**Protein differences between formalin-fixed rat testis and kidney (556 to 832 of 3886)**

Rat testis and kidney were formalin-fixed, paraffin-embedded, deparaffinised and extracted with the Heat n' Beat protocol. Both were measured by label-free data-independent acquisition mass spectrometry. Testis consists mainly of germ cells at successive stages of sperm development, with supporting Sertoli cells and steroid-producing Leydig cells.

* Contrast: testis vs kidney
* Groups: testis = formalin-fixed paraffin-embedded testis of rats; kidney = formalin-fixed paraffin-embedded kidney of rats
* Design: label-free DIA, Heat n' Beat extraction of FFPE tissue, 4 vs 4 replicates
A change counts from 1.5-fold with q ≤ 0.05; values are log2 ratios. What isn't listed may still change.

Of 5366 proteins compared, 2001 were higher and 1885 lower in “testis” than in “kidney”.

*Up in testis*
* Tubulin alpha-3 chain (Tuba3a)	+2.8, q=1e-09
* MRG domain binding protein (Mrgbp)	+2.8, q=2e-07
* 5-hydroxymethyl-dUMP N-hydrolase (Dnph1)	+2.8, q=8e-10
* DnaJ (Hsp40) homolog, subfamily A, member 4 (Dnaja4)	+2.8, q=3e-11
* Exd2	+2.8, q=4e-07
* Hormone-sensitive lipase (Lipe)	+2.8, q=1e-08
* Cell division cycle 34, ubiqiutin conjugating enzyme (Cdc34)	+2.8, q=0.001
* Galectin-3 (Lgals3)	+2.8, q=1e-11
* SUMO specific peptidase 3 (Senp3)	+2.7, q=1e-07
* Dr1-associated corepressor (Drap1)	+2.7, q=6e-10
* Protein phosphatase inhibitor 2 (Ppp1r2)	+2.7, q=5e-07
* Coagulation factor XIII A chain (F13a1)	+2.7, q=8e-07
* Protein SAAL1 (Saal1)	+2.7, q=5e-07
* Cleavage stimulation factor subunit 2, tau variant (Cstf2t)	+2.7, q=5e-10
* Small membrane A-kinase anchor protein (C9h2orf88)	+2.7, q=7e-05
* RAB, member of RAS oncogene family like 2 (Rabl2)	+2.7, q=4e-07
* Reticulocalbin 2 (Rcn2)	+2.7, q=2e-10
* BBSome complex member BBS2 (Bbs2)	+2.7, q=1e-09
* ADP-ribosylation factor-like protein 3 (Arl3)	+2.7, q=3e-11
* Glycylpeptide N-tetradecanoyltransferase (Nmt2)	+2.7, q=8e-07
* Poly(rC) binding protein 3 (Pcbp3)	+2.6, q=4e-09
* Heat shock protein HSP 90-alpha (Hsp90aa1)	+2.6, q=2e-11
* RAN binding protein 1 (Ranbp1)	+2.6, q=1e-11
* Fructose-2,6-bisphosphatase TIGAR (Tigar)	+2.6, q=7e-05
* Phosphatidylethanolamine-binding protein 1 (Pebp1)	+2.6, q=8e-11
* Ubiquitin carboxyl-terminal hydrolase 32 (Usp32)	+2.6, q=6e-06
* Protein CASC3 (Casc3)	+2.6, q=2e-06
* Collagen alpha-5(VI) chain (Col6a5)	+2.6, q=5e-07
* WD repeat-containing protein 19 (Wdr19)	+2.6, q=5e-09
* UBX domain protein 6 (Ubxn6)	+2.6, q=9e-09
* Paraspeckle component 1 (Pspc1)	+2.6, q=1e-10
* Ras-related protein Rab-28 (Rab28)	+2.6, q=1e-06
* Oxidation resistance protein 1 (Oxr1)	+2.6, q=0.0001
* TSC22 domain family, member 2 (Tsc22d2)	+2.6, q=1e-07
* Intraflagellar transport protein 22 homolog (Ift22)	+2.6, q=1e-07
* Copper homeostasis protein cutC homolog (Cutc)	+2.6, q=5e-09
* F-box/WD repeat-containing protein 5 (Fbxw5)	+2.6, q=3e-07
* Dynein light chain Tctex-type 1 (Dynlt1)	+2.5, q=7e-10
* 3'-5' RNA helicase YTHDC2 (Ythdc2)	+2.5, q=9e-07
* La ribonucleoprotein 1B (Larp1b)	+2.5, q=1e-07
* Eukaryotic translation initiation factor 4 gamma, 3 (Eif4g3)	+2.5, q=2e-11
* Mediator of RNA polymerase II transcription subunit 30 (Med30)	+2.5, q=0.0001
* Stromal interaction molecule 1 (Stim1)	+2.5, q=5e-09
* RNA-binding protein FXR1 (Fxr1)	+2.5, q=2e-11
* Stathmin (Stmn1)	+2.5, q=6e-11
* Casein kinase II subunit alpha (Csnk2a2)	+2.5, q=8e-09
* Bbs7	+2.5, q=8e-05
* Rab11 family-interacting protein 1 (Rab11fip1)	+2.5, q=2e-07
* Glutathione S-transferase LANCL1 (Lancl1)	+2.5, q=2e-11
* RuvB-like 1 (Ruvbl1)	+2.5, q=1e-11
* Gstm6	+2.5, q=3e-07
* Kinesin-like protein (Kif3b)	+2.5, q=1e-09
* Threonylcarbamoyl-AMP synthase (Yrdc)	+2.5, q=1e-07
* Synemin (Synm)	+2.5, q=6e-05
* Nucleotide exchange factor SIL1 (Sil1)	+2.5, q=6e-10
* Transcription initiation factor TFIID subunit 6 (Taf6)	+2.5, q=1e-05
* Sirt1	+2.5, q=2e-06
* 45 kDa calcium-binding protein (Sdf4)	+2.5, q=4e-09
* Centrosomal protein of 170 kDa (Cep170)	+2.5, q=0.003
* Programmed cell death protein 5 (Pdcd5)	+2.5, q=2e-09
* Intraflagellar transport protein 56 (Ift56)	+2.5, q=6e-05
* Serine/threonine-protein kinase 10 (Stk10)	+2.5, q=0.003
* Large proline-rich protein BAG6 (Bag6)	+2.5, q=5e-11
* Cilia and flagella associated protein 20 (Cfap20)	+2.4, q=1e-09
* 85/88 kDa calcium-independent phospholipase A2 (Pla2g6)	+2.4, q=4e-09
* TRAF-type zinc finger domain-containing protein 1 (Trafd1)	+2.4, q=1e-07
* Proteasome assembly chaperone 1 (Psmg1)	+2.4, q=1e-08
* NFATC2-interacting protein (Nfatc2ip)	+2.4, q=7e-08
* Short chain dehydrogenase/reductase family 39U, member 1 (Sdr39u1)	+2.4, q=1e-08
* Ubiquitin carboxyl-terminal hydrolase isozyme L3 (Uchl3)	+2.4, q=1e-09

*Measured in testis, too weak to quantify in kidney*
* Stabilizer of axonemal microtubules 4 (Saxo4)	4/4 replicates
* Cystatin-8 (Cst8)	4/4 replicates
* Spermatogenesis-associated protein 19, mitochondrial (Spata19)	4/4 replicates
* Kelch-like protein 10 (Klhl10)	4/4 replicates
* Protein kintoun (Dnaaf2)	4/4 replicates
* Cell growth-regulating nucleolar protein (Lyar)	4/4 replicates
* X-linked retinitis pigmentosa GTPase regulator (Rpgr)	4/4 replicates
* Synaptonemal complex central element protein 1-like (Syce1l)	4/4 replicates
* Fibronectin type 3 and ankyrin repeat domains 1 protein (Fank1)	4/4 replicates
* Serine protease 21 (Prss21)	4/4 replicates
* Kinesin-like protein KIF2B (Kif2b)	4/4 replicates
* Fibrous sheath CABYR-binding protein (Fscb)	4/4 replicates
* Cytochrome c oxidase subunit 6B2 (Cox6b2)	4/4 replicates
* Tektin-4 (Tekt4)	4/4 replicates
* Calreticulin (Calr3)	4/4 replicates
* Tulp2	4/4 replicates
* Transmembrane serine protease 12 (Tmprss12)	4/4 replicates
* ubiquitinyl hydrolase 1 (Otub2)	4/4 replicates
* Ciliary microtubule associated protein 1A (Cimap1a)	4/4 replicates
* Family with sequence similarity 78, member A (Fam78a)	4/4 replicates
* TBC1 domain family member 21 (Tbc1d21)	4/4 replicates
* Cilia and flagella associated protein 161 (Cfap161)	4/4 replicates
* Cetn1	4/4 replicates
* Synaptogyrin (Syngr4)	4/4 replicates
* cAMP-dependent protein kinase inhibitor beta (Pkib)	4/4 replicates
* Actin-related protein T3 (Actrt3)	4/4 replicates
* Small kinetochore-associated protein (Knstrn)	4/4 replicates
* Calretinin (Calb2)	4/4 replicates
* Mlf1	4/4 replicates
* Protein angel homolog 1 (Angel1)	4/4 replicates
* Kinesin-like protein KIF2C (Kif2c)	4/4 replicates
* Paraneoplastic antigen Ma1 homolog (Pnma1)	4/4 replicates
* MAGE family member B6B1 (Mageb6b1)	4/4 replicates
* Calcineurin subunit B type 2 (Ppp3r2)	4/4 replicates
* Protease, serine 59 (Prss59)	4/4 replicates
* Ring finger protein 17 (Rnf17)	4/4 replicates
* Intraflagellar transport protein 25 homolog (Ift25)	4/4 replicates
* RSA-14-44	4/4 replicates
* RBMY (Rbmy1j)	4/4 replicates
* Ciliary microtubule inner protein 2A (Cimip2a)	4/4 replicates
* GLIPR1 like 2 (Glipr1l2)	4/4 replicates
* Tex30	4/4 replicates
* alanine transaminase (Gpt2)	4/4 replicates
* RIKEN cDNA 1700013G24 gene like (1700013G24Rikl)	4/4 replicates
* Spermatogenesis associated 3 (Spata3)	4/4 replicates
* Melanoma-associated antigen B16 (Mageb16)	4/4 replicates
* Serpin family A member 5 (Serpina5)	4/4 replicates
* Zona pellucida sperm-binding protein 3 receptor (Zp3r)	4/4 replicates
* Bromodomain adjacent to zinc finger domain protein 1A (Baz1a)	4/4 replicates
* Uncharacterized protein C12orf60 homolog (Q4KLZ4)	4/4 replicates
* Golgi associated RAB2 interactor family member 4 (Garin4)	4/4 replicates
* Intraflagellar transport 20 (Ift20)	4/4 replicates
* Transcription elongation factor A protein 2 (Tcea2)	4/4 replicates
* FUN14 domain containing 2B (Fundc2b)	4/4 replicates
* Ran guanine nucleotide release factor (Rangrf)	4/4 replicates
* Testis-specific serine/threonine-protein kinase 6 (Tssk6)	4/4 replicates
* Solute carrier organic anion transporter family member (Slco2a1)	4/4 replicates
* Hemogen (Hemgn)	4/4 replicates
* Spatc1	4/4 replicates
* Tumor necrosis factor alpha-induced protein 2 (Tnfaip2)	4/4 replicates
* Patched domain-containing protein 3 (Ptchd3)	4/4 replicates
* RGD1306195	4/4 replicates
* Tsbp1	4/4 replicates
* Armadillo repeat containing 3 (Armc3)	4/4 replicates
* Serine/threonine-protein kinase 33 (Stk33)	4/4 replicates
* Testis specific 10 (Tsga10)	4/4 replicates
* Protein Wnt (Asz1)	4/4 replicates
* RIMS binding protein 3 (Rimbp3)	4/4 replicates
* Sperm acrosome membrane-associated protein 3 (Spaca3)	4/4 replicates

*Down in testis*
* Na(+)/H(+) exchange regulatory cofactor NHE-RF (Nherf2)	-3.6, q=8e-08
* Carbonic anhydrase 2 (Ca2)	-3.6, q=1e-10
* Chloride intracellular channel protein (Clic4)	-3.5, q=6e-11
* Dbt	-3.5, q=1e-11
* Solute carrier family 25 member 12 (Slc25a12)	-3.5, q=2e-07
* Cytosolic non-specific dipeptidase (Cndp2)	-3.5, q=2e-11
* Paralemmin-1 (Palm)	-3.5, q=2e-10
* Pccb	-3.5, q=4e-12
* Aspartate aminotransferase, mitochondrial (Got2)	-3.5, q=4e-10
* Ribonuclease 4 (Rnase4)	-3.4, q=9e-06
* MICOS complex subunit (Apoo)	-3.4, q=2e-10
* Acetyl-CoA acetyltransferase, mitochondrial (Acat1)	-3.4, q=9e-12
* N-acetyltransferase 8 (Nat8)	-3.4, q=2e-07
* Peroxisomal acyl-coenzyme A oxidase 1 (Acox1)	-3.4, q=3e-10
* Protein 4.1 (Epb41)	-3.4, q=2e-09
* Acyl-coenzyme A thioesterase 2, mitochondrial (Acot2)	-3.4, q=2e-10
* Electron transfer flavoprotein subunit alpha, mitochondrial (Etfa)	-3.4, q=6e-12
* Methylcrotonoyl-CoA carboxylase subunit alpha, mitochondrial (Mccc1)	-3.4, q=6e-12
* LIM domain 7 (Lmo7)	-3.4, q=0.0007
* Na(+)/H(+) exchange regulatory cofactor NHE-RF3 (Pdzk1)	-3.4, q=0.0006
* Quinone oxidoreductase-like protein 2 (B0BNC9)	-3.4, q=4e-09
* Vacuolar proton pump subunit B (Atp6v1b1)	-3.4, q=4e-08
* Sideroflexin-1 (Sfxn1)	-3.4, q=1e-10
* Mitochondrial potassium channel (Ccdc51)	-3.3, q=1e-05
* Carbonic anhydrase 1 (Ca1)	-3.3, q=0.0001
* Matrix Gla protein (Mgp)	-3.3, q=3e-08
* S-methylmethionine--homocysteine S-methyltransferase BHMT2 (Bhmt2)	-3.3, q=5e-12
* Dipeptidyl peptidase 1 (Ctsc)	-3.3, q=4e-09
* Glutaminase kidney isoform, mitochondrial (Gls)	-3.3, q=3e-10
* Biliverdin reductase A (Blvra)	-3.3, q=6e-10
* Transmembrane protein 256 (Tmem256)	-3.3, q=5e-07
* NADH dehydrogenase [ubiquinone] 1 beta subcomplex subunit 11, mitochondrial (Ndufb11)	-3.3, q=9e-11
* Aldo-keto reductase family 1 member A1 (Akr1a1)	-3.3, q=5e-12
* Mitochondrial dicarboxylate carrier (Slc25a10)	-3.3, q=2e-08
* Choline dehydrogenase, mitochondrial (Chdh)	-3.3, q=4e-11
* Myosin light chain 3 (Myl3)	-3.3, q=0.002
* Plastin-3 (Pls3)	-3.3, q=8e-08
* Ndufa4	-3.3, q=5e-09
* Msn	-3.3, q=7e-12
* Dipeptidyl peptidase 4 (Dpp4)	-3.3, q=2e-08
* Integrin subunit alpha 6 (Itga6)	-3.2, q=3e-10
* Ubiquitin-like protein ISG15 (Isg15)	-3.2, q=7e-06
* Electrogenic aspartate/glutamate antiporter SLC25A13, mitochondrial (Slc25a13)	-3.2, q=3e-10
* FGGY carbohydrate kinase domain containing (Fggy)	-3.2, q=3e-07
* Sept4 protein (Septin4)	-3.2, q=1e-06
* Carboxymethylenebutenolidase homolog (Cmbl)	-3.2, q=3e-10
* [Pyruvate dehydrogenase (acetyl-transferring)] kinase isozyme 2, mitochondrial (Pdk2)	-3.2, q=3e-07
* Coactosin-like protein (Cotl1)	-3.2, q=3e-10
* Endoribonuclease LACTB2 (Lactb2)	-3.2, q=5e-10
* Kynurenine--oxoglutarate transaminase 1 (Kyat1)	-3.2, q=6e-12
* gamma-glutamylcyclotransferase (Ggct)	-3.1, q=5e-10
* Actin-binding LIM protein 1 (Ablim1)	-3.1, q=1e-08
* Glutathione S-transferase alpha-1 (Gsta1)	-3.1, q=5e-10
* Ectonucleotide pyrophosphatase/phosphodiesterase family member 3 (Enpp3)	-3.1, q=3e-08
* Thiopurine S-methyltransferase (Tpmt)	-3.1, q=1e-08
* Acyl-CoA synthetase family member 3 (Acsf3)	-3.1, q=5e-10
* Phenylalanine-4-hydroxylase (Pah)	-3.1, q=2e-11
* Propionyl-CoA carboxylase alpha chain, mitochondrial (Pcca)	-3.1, q=6e-12
* Tenascin (Tnc)	-3.1, q=0.001
* UDP-N-acetylhexosamine pyrophosphorylase-like protein 1 (Uap1l1)	-3.1, q=5e-11
* Lymphocyte-specific protein 1 (Lsp1)	-3.1, q=3e-09
* Ank3	-3.1, q=1e-11
* Methylglutaconyl-CoA hydratase, mitochondrial (Auh)	-3.1, q=7e-12
* Alpha-actinin-4 (Actn4)	-3.1, q=6e-12
* Long-chain specific acyl-CoA dehydrogenase, mitochondrial (Acadl)	-3.1, q=8e-11
* Retinol-binding protein 4 (Rbp4)	-3.1, q=8e-10
* Xaa-Pro dipeptidase (Pepd)	-3.0, q=7e-12
* Serine hydroxymethyltransferase (Shmt2)	-3.0, q=2e-10
* Threonine synthase-like 2 (Thnsl2)	-3.0, q=4e-11

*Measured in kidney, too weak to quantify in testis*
* Mitochondrial ornithine transporter 1 (Slc25a15)	4/4 replicates
* ARFGEF family member 3 (Arfgef3)	4/4 replicates
* Inositol polyphosphate-5-phosphatase F (Inpp5f)	4/4 replicates
* Atp5hl1	4/4 replicates
* Podocin (Nphs2)	4/4 replicates
* Uteroglobin (Scgb1a1)	4/4 replicates
* 5'-AMP-activated protein kinase catalytic subunit alpha-2 (Prkaa2)	4/4 replicates
* Integrin subunit alpha X (Itgax)	4/4 replicates
* Nephrin (Nphs1)	4/4 replicates
* Cell growth regulator with EF hand domain protein 1 (Cgref1)	4/4 replicates
* T-cell activation inhibitor, mitochondrial (Tcaim)	4/4 replicates
* Nudt8	4/4 replicates
* Leucine zipper tumor suppressor family member 3 (Lzts3)	4/4 replicates
* Peripheral plasma membrane protein CASK (Cask)	4/4 replicates
* SH3 domain and tetratricopeptide repeats 1 (Sh3tc1)	4/4 replicates
* Complement factor H-related 1 (Cfhr1)	4/4 replicates
* Formimidoyltransferase-cyclodeaminase (Ftcd)	4/4 replicates
* Bile acid-CoA:amino acid N-acyltransferase (Baat)	4/4 replicates
* Pleckstrin homology-like domain, family B, member 2 (Phldb2)	4/4 replicates
* Synuclein, gamma (Sncg)	4/4 replicates
* Transient receptor potential cation channel subfamily V member 4 (Trpv4)	4/4 replicates
* NADH dehydrogenase [ubiquinone] 1 alpha subcomplex subunit 11 (Ndufa11)	4/4 replicates
* Nebl	4/4 replicates
* AP-1 complex subunit mu-2 (Ap1m2)	4/4 replicates
* Leucine-rich repeat-containing protein 19 (Lrrc19)	4/4 replicates
* 6-pyruvoyl tetrahydrobiopterin synthase (Pts)	4/4 replicates
* Aldehyde dehydrogenase X, mitochondrial (Aldh1b1)	4/4 replicates
* Sodium-dependent phosphate transport protein 2C (Slc34a3)	4/4 replicates
* Neuronal membrane glycoprotein M6-a (Gpm6a)	4/4 replicates
* Copine-7 (Cpne7)	4/4 replicates
* NHERF family PDZ scaffold protein 4 (Nherf4)	4/4 replicates
* Tjp3	4/4 replicates
* Sodium/mannose cotransporter SLC5A10 (Slc5a10)	4/4 replicates
* Somatomedin B and thrombospondin, type 1 domain containing (Sbspon)	4/4 replicates
* 5-aminolevulinate synthase, non-specific, mitochondrial (Alas1)	4/4 replicates
* C-type lectin domain family 14 member A (Clec14a)	4/4 replicates
* Hepatocyte nuclear factor 4-alpha (Hnf4a)	4/4 replicates
* Transcriptional repressor CTCF (Ctcf)	4/4 replicates
* Cystin 1 (Cys1)	4/4 replicates
* Insulin-like growth factor-binding protein 6 (Igfbp6)	4/4 replicates
* Cytotoxic T lymphocyte-associated protein 2 alpha (Ctla2a)	4/4 replicates
* Ras-related protein Rab-17 (Rab17)	4/4 replicates
* Nuclear receptor coactivator 7 (Ncoa7)	4/4 replicates
* Leucine-rich alpha-2-glycoprotein 1 (Lrg1)	4/4 replicates
* Cytochrome P450 4A10 (Cyp4a10)	4/4 replicates
* MAGUK p55 subfamily member 7 (Mpp7)	4/4 replicates
* Shroom family member 4 (Shroom4)	4/4 replicates
* Carboxypeptidase B2 (Cpb2)	4/4 replicates
* Angiotensin-converting enzyme 2 (Ace2)	4/4 replicates
* Alanine aminotransferase 1 (Gpt)	4/4 replicates
* Plakophilin-3 (Pkp3)	4/4 replicates
* Prolyl 3-hydroxylase 2 (P3h2)	4/4 replicates
* Solute carrier family 37 member 4 (Slc37a4)	4/4 replicates
* Glycerol-3-phosphate acyltransferase 3 (Gpat3)	4/4 replicates
* Glutamine-dependent NAD(+) synthetase (Nadsyn1)	4/4 replicates
* Chloride channel protein ClC-Kb (Clcnkb)	4/4 replicates
* Plakophilin-2 (Pkp2)	4/4 replicates
* V-type proton ATPase subunit C 2 (Atp6v1c2)	4/4 replicates
* H-2 class II histocompatibility antigen gamma chain (Cd74)	4/4 replicates
* Monocarboxylate transporter 5 (Slc16a4)	4/4 replicates
* Integrin beta (Itgb2)	4/4 replicates
* NAD(P)H pyrophosphatase NUDT13, mitochondrial (Nudt13)	4/4 replicates
* Rho guanine nucleotide exchange factor 17 (Arhgef17)	4/4 replicates
* Polymeric immunoglobulin receptor (Pigr)	4/4 replicates
* non-specific serine/threonine protein kinase (Cdc42bpg)	4/4 replicates
* PYD and CARD domain containing (Pycard)	4/4 replicates
* Arf-GAP with dual PH domain-containing protein 2 (Adap2)	4/4 replicates
* Phosphatidylinositol 5-phosphate 4-kinase type-2 alpha (Pip4k2a)	4/4 replicates
* protein-tyrosine-phosphatase (Ptprm)	4/4 replicates